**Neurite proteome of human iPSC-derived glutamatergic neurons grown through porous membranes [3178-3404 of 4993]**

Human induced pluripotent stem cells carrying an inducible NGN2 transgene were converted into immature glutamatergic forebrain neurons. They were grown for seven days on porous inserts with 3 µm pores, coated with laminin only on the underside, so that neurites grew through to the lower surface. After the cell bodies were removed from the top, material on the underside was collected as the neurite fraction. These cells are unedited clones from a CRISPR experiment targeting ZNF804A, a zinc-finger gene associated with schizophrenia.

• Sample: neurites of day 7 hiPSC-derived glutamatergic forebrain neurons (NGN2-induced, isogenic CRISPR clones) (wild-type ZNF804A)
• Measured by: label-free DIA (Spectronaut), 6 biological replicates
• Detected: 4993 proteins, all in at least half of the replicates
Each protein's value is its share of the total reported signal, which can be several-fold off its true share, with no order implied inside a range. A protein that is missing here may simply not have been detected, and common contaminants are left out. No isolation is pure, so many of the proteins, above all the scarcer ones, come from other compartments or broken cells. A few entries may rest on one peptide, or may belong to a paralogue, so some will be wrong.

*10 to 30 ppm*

| gene | protein | known location |
| --- | --- | --- |
| ABCB7 | Iron-sulfur clusters transporter ABCB7, mitochondrial | mitochondrion |
| ACTR3B | Actin-related protein 3B | cytoplasm and cytoskeleton |
| ADAP1 | Arf-GAP with dual PH domain-containing protein 1 | nucleus and cytoplasm |
| AKAP13 | A-kinase anchor protein 13 | cytoplasm and cytosol |
| AKAP8L | A-kinase anchor protein 8-like | nucleus and pml body |
| ALAD | Delta-aminolevulinic acid dehydratase | cytoplasm and cytosol |
| ALG8 | Alpha-1,3-glucosyltransferase |  |
| ALK | ALK tyrosine kinase receptor | cell membrane |
| ANKRD13D | Ankyrin repeat domain-containing protein 13D | cell membrane and late endosome |
| ANTXR2 | Anthrax toxin receptor 2 | cell membrane and endoplasmic reticulum |
| ARHGAP29 | Rho GTPase-activating protein 29 |  |
| ARHGEF12 | Rho guanine nucleotide exchange factor 12 | cytoplasm and membrane |
| ASL | Argininosuccinate lyase |  |
| ATG13 | Autophagy-related protein 13 | cytoplasm and cytosol |
| ATG16L1 | Autophagy-related protein 16-1 | cytoplasm and preautophagosomal structure membrane |
| ATL2 | Atlastin-2 | endoplasmic reticulum |
| ATP6V1F | V-type proton ATPase subunit F | cytoplasmic vesicle and secretory vesicle |
| ATRX | Transcriptional regulator ATRX | nucleus and chromosome |
| AVEN | Cell death regulator Aven | endomembrane system |
| BAG5 | BAG family molecular chaperone regulator 5 |  |
| BCS1L | Mitochondrial chaperone BCS1 | mitochondrion |
| BLTP3A | Bridge-like lipid transfer protein family member 3A | late endosome |
| BORCS5 | BLOC-1-related complex subunit 5 | lysosome |
| BRCC3 | Lys-63-specific deubiquitinase BRCC36 | nucleus and cytoplasm |
| BROX | BRO1 domain-containing protein BROX | nucleus |
| C17orf75 | Protein Njmu-R1 | Golgi and cytoplasmic vesicle |
| CAMK4 | Calcium/calmodulin-dependent protein kinase type IV | cytoplasm and nucleus |
| CASTOR2 | Cytosolic arginine sensor for mTORC1 subunit 2 | cytoplasm and cytosol |
| CBLB | E3 ubiquitin-protein ligase CBL-B | cytoplasm |
| CCDC93 | Coiled-coil domain-containing protein 93 | early endosome |
| CCNK | Cyclin-K | nucleus |
| CCZ1B/CCZ1 | Vacuolar fusion protein CCZ1 homolog B | lysosome |
| CDC123 | Translation initiation factor eIF2 assembly protein | cytoplasm |
| CDKN1B | Cyclin-dependent kinase inhibitor 1B | nucleus and cytoplasm |
| CENPV | Centromere protein V | chromosome and centromere |
| CHGB | Secretogranin-1 | secreted |
| CHMP2B | Charged multivesicular body protein 2b | cytoplasm and cytosol |
| CHMP7 | Charged multivesicular body protein 7 | cytoplasm and nucleus |
| CHTOP | Chromatin target of PRMT1 protein | nucleus and nucleolus |
| CLCN4 | H(+)/Cl(-) exchange transporter 4 | early endosome membrane and late endosome membrane |
| CLCN7 | H(+)/Cl(-) exchange transporter 7 | lysosome |
| CNOT7 | CCR4-NOT transcription complex subunit 7 | nucleus and cytoplasm |
| COMMD7 | COMM domain-containing protein 7 | cytoplasmic vesicle |
| COPS7A | COP9 signalosome complex subunit 7a | cytoplasm and nucleus |
| CSRP2 | Cysteine and glycine-rich protein 2 | nucleus |
| CUL4A | Cullin-4A |  |
| DCUN1D5 | DCN1-like protein 5 | nucleus and cytoplasm |
| DERPC | Decreased expression in renal and prostate cancer protein | nucleus |
| DNAAF10 | Dynein axonemal assembly factor 10 | dynein axonemal particle |
| DNAJB5 | DnaJ homolog subfamily B member 5 |  |
| DNAJB6 | DnaJ homolog subfamily B member 6 | cytoplasm and perinuclear region |
| DNAJC3 | DnaJ homolog subfamily C member 3 | endoplasmic reticulum |
| DNPEP | Aspartyl aminopeptidase | cytoplasm |
| DPP9 | Dipeptidyl peptidase 9 | cytoplasm and cytosol |
| DUT | Deoxyuridine 5'-triphosphate nucleotidohydrolase, mitochondrial | nucleus and mitochondrion |
| EEFSEC | Selenocysteine-specific elongation factor | cytoplasm and nucleus |
| EFNA5 | Ephrin-A5 | cell membrane and membrane |
| EIF4ENIF1 | Eukaryotic translation initiation factor 4E transporter | cytoplasm and p-body |
| ELP2 | Elongator complex protein 2 | cytoplasm and nucleus |
| EMC4 | ER membrane protein complex subunit 4 | endoplasmic reticulum |
| ENY2 | Transcription and mRNA export factor ENY2 | nucleus and nucleoplasm |
| EPHA5 | Ephrin type-A receptor 5 | cell membrane and cell projection |
| ERLIN1 | Erlin-1 | endoplasmic reticulum |
| EXOSC10 | Exosome complex component 10 | cytoplasm and nucleus |
| FAM169A | Soluble lamin-associated protein of 75 kDa | nucleus |
| FAM89B | Leucine repeat adapter protein 25 | cytoplasm and cell projection |
| FBXW11 | F-box/WD repeat-containing protein 11 | cytoplasm and nucleus |
| FIGNL2 | Fidgetin-like protein 2 | cytoplasm and cell cortex |
| FN3K | Fructosamine-3-kinase |  |
| FRG1 | Protein FRG1 | nucleus and cajal body |
| GALE | UDP-glucose 4-epimerase |  |
| GATAD2B | Transcriptional repressor p66-beta | nucleus and chromosome |
| GLRX5 | Glutaredoxin-related protein 5, mitochondrial | mitochondrion |
| GOLGA5 | Golgin subfamily A member 5 | Golgi |
| GPAT4 | Glycerol-3-phosphate acyltransferase 4 | endoplasmic reticulum |
| GPATCH8 | G patch domain-containing protein 8 |  |
| GSDME | Gasdermin-E | cell membrane and cytoplasm |
| GTF2B | Transcription initiation factor IIB | nucleus and chromosome |
| GTF3C4 | General transcription factor 3C polypeptide 4 | nucleus |
| HCCS | Holocytochrome c-type synthase | mitochondrion and membrane |
| HMGCL | Hydroxymethylglutaryl-CoA lyase, mitochondrial | mitochondrion and peroxisome |
| HMOX1 | Heme oxygenase 1 | endoplasmic reticulum |
| HSD17B8 | (3R)-3-hydroxyacyl-CoA dehydrogenase | mitochondrion |
| IPO8 | Importin-8 | cytoplasm and nucleus |
| IWS1 | Protein IWS1 homolog | nucleus |
| KCNQ2 | Potassium voltage-gated channel subfamily KQT member 2 | cell membrane |
| KHDRBS2 | KH domain-containing, RNA-binding, signal transduction-associated protein 2 | nucleus |
| KIRREL2 | Kin of IRRE-like protein 2 | cell membrane |
| LCLAT1 | Lysocardiolipin acyltransferase 1 | endoplasmic reticulum |
| LIG3 | DNA ligase 3 | mitochondrion and nucleus |
| LIG4 | DNA ligase 4 | nucleus |
| LPCAT3 | Lysophospholipid acyltransferase 5 | endoplasmic reticulum |
| LRBA | Lipopolysaccharide-responsive and beige-like anchor protein | cell membrane and endoplasmic reticulum |
| LRFN1 | Leucine-rich repeat and fibronectin type III domain-containing protein 1 | membrane and synapse |
| MADD | MAP kinase-activating death domain protein | cell membrane and cytoplasm |
| MAK16 | Protein MAK16 homolog | nucleus and nucleolus |
| MAP2K3 | Dual specificity mitogen-activated protein kinase kinase 3 |  |
| MBD3 | Methyl-CpG-binding domain protein 3 | nucleus and chromosome |
| MCCC1 | Methylcrotonoyl-CoA carboxylase subunit alpha, mitochondrial | mitochondrion |
| MCF2L2 | Probable guanine nucleotide exchange factor MCF2L2 |  |
| MCM6 | DNA replication licensing factor MCM6 | nucleus and chromosome |
| MEMO1 | Protein MEMO1 |  |
| MFF | Mitochondrial fission factor | mitochondrion and peroxisome |
| MGAT2 | Alpha-1,6-mannosyl-glycoprotein 2-beta-N-acetylglucosaminyltransferase | Golgi |
| Mgu | Uroporphyrinogen-III synthase | cytoplasm and cytosol |
| MICAL3 | [F-actin]-monooxygenase MICAL3 | cytoplasm and cell cortex |
| MIEN1 | Migration and invasion enhancer 1 | cytoplasm and cytosol |
| MOB3A | MOB kinase activator 3A |  |
| MOCS3 | Adenylyltransferase and sulfurtransferase MOCS3 | cytoplasm and cytosol |
| MRPL16 | Large ribosomal subunit protein uL16m | mitochondrion |
| MRPL17 | Large ribosomal subunit protein bL17m | mitochondrion |
| MRPL23 | Large ribosomal subunit protein uL23m | mitochondrion |
| MRPL49 | Large ribosomal subunit protein mL49 | mitochondrion |
| MRPL50 | Large ribosomal subunit protein mL50 | mitochondrion |
| MRPS11 | Small ribosomal subunit protein uS11m | mitochondrion |
| MRPS26 | Small ribosomal subunit protein mS26 | mitochondrion |
| MRPS35 | Small ribosomal subunit protein mS35 | mitochondrion |
| MSH6 | DNA mismatch repair protein Msh6 | nucleus and chromosome |
| MTX1 | Metaxin-1 | membrane and mitochondrion |
| NAA25 | N-alpha-acetyltransferase 25, NatB auxiliary subunit | cytoplasm |
| NDUFA12 | NADH dehydrogenase [ubiquinone] 1 alpha subcomplex subunit 12 | mitochondrion |
| NDUFA7 | NADH dehydrogenase [ubiquinone] 1 alpha subcomplex subunit 7 | mitochondrion |
| NEUROG3 | Neurogenin-3 | nucleus |
| NID1 | Nidogen-1 | secreted and extracellular space |
| NIFK | MKI67 FHA domain-interacting nucleolar phosphoprotein | nucleus and nucleolus |
| NLRP2 | NACHT, LRR and PYD domains-containing protein 2 | cytoplasm |
| NOP56 | Nucleolar protein 56 | nucleus and nucleolus |
| NPTX2 | Neuronal pentraxin-2 | secreted |
| NTAN1 | Protein N-terminal asparagine amidohydrolase | cytoplasm |
| NTRK3 | NT-3 growth factor receptor | membrane |
| NUBP2 | Cytosolic Fe-S cluster assembly factor NUBP2 | nucleus and cytoplasm |
| NUP35 | Nucleoporin NUP35 | nucleus and nuclear pore complex |
| OLFM1 | Noelin | secreted and synapse |
| OSBPL11 | Oxysterol-binding protein-related protein 11 | late endosome membrane and Golgi |
| OSBPL5 | Oxysterol-binding protein-related protein 5 | endoplasmic reticulum |
| OTUD6B | Deubiquitinase OTUD6B |  |
| PACS2 | Phosphofurin acidic cluster sorting protein 2 | endoplasmic reticulum and mitochondrion |
| PAPOLA | Poly(A) polymerase alpha | cytoplasm and nucleus |
| PARVA | Alpha-parvin | cell junction and focal adhesion |
| PCDHA7/PCDHA6/PCDHA4/… | Protocadherin alpha-7 | cell membrane |
| PDIA5 | Protein disulfide-isomerase A5 | endoplasmic reticulum |
| PDLIM4 | PDZ and LIM domain protein 4 | cytoplasm and cytoskeleton |
| PDP1 | [Pyruvate dehydrogenase [acetyl-transferring]]-phosphatase 1, mitochondrial | mitochondrion |
| PHC2 | Polyhomeotic-like protein 2 | nucleus |
| PHF21A | PHD finger protein 21A | nucleus |
| PITPNC1 | Cytoplasmic phosphatidylinositol transfer protein 1 | cytoplasm |
| PLS3/PLS1 | Plastin-3 | cytoplasm |
| PODXL2 | Podocalyxin-like protein 2 | membrane |
| POLR2H | DNA-directed RNA polymerases I, II, and III subunit RPABC3 | nucleus and nucleolus |
| PON2 | Paraoxonase |  |
| POU2F1 | POU domain, class 2, transcription factor 1 | nucleus |
| PPM1H | Protein phosphatase 1H | nucleus and cytoplasm |
| PPOX | Protoporphyrinogen oxidase | mitochondrion |
| PPP1R14A | Protein phosphatase 1 regulatory subunit 14A | cytoplasm |
| PPP4R2 | Serine/threonine-protein phosphatase 4 regulatory subunit 2 | cytoplasm and cytoskeleton |
| PRP4K | Serine/threonine-protein kinase PRP4 homolog | nucleus and chromosome |
| PSEN1 | Presenilin-1 | endoplasmic reticulum and Golgi |
| PTEN | Phosphatidylinositol 3,4,5-trisphosphate 3-phosphatase and dual-specificity protein phosphatase PTEN | cytoplasm and nucleus |
| PTGES2 | Prostaglandin E synthase 2 | Golgi and cytoplasm |
| PTPRA | Receptor-type tyrosine-protein phosphatase alpha | cell membrane and cell junction |
| PYCR3 | Pyrroline-5-carboxylate reductase 3 | cytoplasm |
| QRICH1 | Transcriptional regulator QRICH1 | nucleus and cytoplasm |
| RAB3B | Ras-related protein Rab-3B | cell membrane and Golgi |
| RAB8A | Ras-related protein Rab-8A | cell membrane and Golgi |
| RABAC1 | Prenylated Rab acceptor protein 1 | cell membrane and cytoplasm |
| RABGEF1 | Rab5 GDP/GTP exchange factor | cytoplasm and early endosome |
| RAF1 | RAF proto-oncogene serine/threonine-protein kinase | cytoplasm and cell membrane |
| RANBP10 | Ran-binding protein 10 | cytoplasm and cytosol |
| RBMXL1 | RNA binding motif protein, X-linked-like-1 | nucleus |
| RFC2 | Replication factor C subunit 2 | nucleus |
| RHOB | Rho-related GTP-binding protein RhoB | late endosome membrane and cell membrane |
| RMC1 | Regulator of MON1-CCZ1 complex | lysosome and late endosome membrane |
| RNF20 | E3 ubiquitin-protein ligase BRE1A | nucleus |
| RPE | Ribulose-phosphate 3-epimerase |  |
| RPP30 | Ribonuclease P protein subunit p30 | nucleus and nucleolus |
| RPS21 | Small ribosomal subunit protein eS21 | cytoplasm and cytosol |
| RRP1B | Ribosomal RNA processing protein 1 homolog B | nucleus and nucleolus |
| RWDD4 | RWD domain-containing protein 4 |  |
| SAMHD1 | Deoxynucleoside triphosphate triphosphohydrolase SAMHD1 | nucleus and chromosome |
| SARS2 | Serine--tRNA ligase, mitochondrial | mitochondrion |
| SCRN3 | Secernin-3 |  |
| SCYL1 | N-terminal kinase-like protein | cytoplasm and cytoskeleton |
| SEC11C | Signal peptidase complex catalytic subunit SEC11C | endoplasmic reticulum |
| SENP3 | Sentrin-specific protease 3 | nucleus and nucleolus |
| SETD3 | Actin-histidine N-methyltransferase | cytoplasm and nucleus |
| SGIP1 | SH3-containing GRB2-like protein 3-interacting protein 1 | membrane and clathrin-coated pit |
| SIN3A | Paired amphipathic helix protein Sin3a | nucleus and nucleolus |
| SLC1A5 | Neutral amino acid transporter B(0) | cell membrane and melanosome |
| SLC25A46 | Mitochondrial outer membrane protein SLC25A46 | mitochondrion |
| SLC37A3 | Sugar phosphate exchanger 3 | endoplasmic reticulum and lysosome |
| SLC52A2 | Solute carrier family 52, riboflavin transporter, member 2 | cell membrane |
| SLC8A2 | Sodium/calcium exchanger 2 | cell membrane and basolateral cell membrane |
| SMYD5 | Protein-lysine N-trimethyltransferase SMYD5 | cytoplasm |
| SNAPIN | SNARE-associated protein Snapin | membrane and cytoplasm |
| SNX5 | Sorting nexin-5 | endosome and early endosome |
| SRPRA | Signal recognition particle receptor subunit alpha | endoplasmic reticulum |
| SRRM1 | Serine/arginine repetitive matrix protein 1 | nucleus |
| STAG2 | Cohesin subunit SA-2 | nucleus and chromosome |
| STAMBP | STAM-binding protein | nucleus and membrane |
| STK32C | Serine/threonine-protein kinase 32C |  |
| SUMF2 | Inactive C-alpha-formylglycine-generating enzyme 2 | endoplasmic reticulum |
| SYN3 | Synapsin-3 | cytoplasmic vesicle and secretory vesicle |
| TARBP2 | RISC-loading complex subunit TARBP2 | cytoplasm and perinuclear region |
| TDRKH | Tudor and KH domain-containing protein | cytoplasm and mitochondrion |
| TENM4 | Teneurin-4 | cell membrane and cell projection |
| TMEM181 | Transmembrane protein 181 | membrane |
| TOE1 | Target of EGR1 protein 1 | nucleus and nucleolus |
| TOR1AIP2 | Torsin-1A-interacting protein 2 | endoplasmic reticulum and nucleus |
| TPRG1L | Tumor protein p63-regulated gene 1-like protein | cytoplasmic vesicle and secretory vesicle |
| TRAPPC1 | Trafficking protein particle complex subunit 1 | Golgi and endoplasmic reticulum |
| TRIP10 | Cdc42-interacting protein 4 | cytoplasm and cytoskeleton |
| TUBGCP2 | Gamma-tubulin complex component 2 | cytoplasm and cytoskeleton |
| TXNL4A | Thioredoxin-like protein 4A | nucleus |
| UBE2H | Ubiquitin-conjugating enzyme E2 H |  |
| UBL7 | Ubiquitin-like protein 7 |  |
| UBXN6 | UBX domain-containing protein 6 | cytoplasm and cytosol |
| UFSP2 | Ufm1-specific protease 2 | endoplasmic reticulum and cytoplasm |
| UNC45A | Protein unc-45 homolog A | cytoplasm and perinuclear region |
| UNC45B | Protein unc-45 homolog B | cytoplasm and myofibril |
| UQCRB | Cytochrome b-c1 complex subunit 7 | mitochondrion |
| USP8 | Ubiquitin carboxyl-terminal hydrolase 8 | cytoplasm and nucleus |
| VEZT | Vezatin | cell membrane and cell projection |
| WDR5 | WD repeat-containing protein 5 | nucleus |
| WNK2 | Serine/threonine-protein kinase WNK2 | cytoplasm and cell membrane |
| WTAP | Pre-mRNA-splicing regulator WTAP | nucleus and nucleoplasm |
| XPO4 | Exportin-4 | cytoplasm and nucleus |
| ZC3HC1 | Zinc finger C3HC-type protein 1 | nucleus |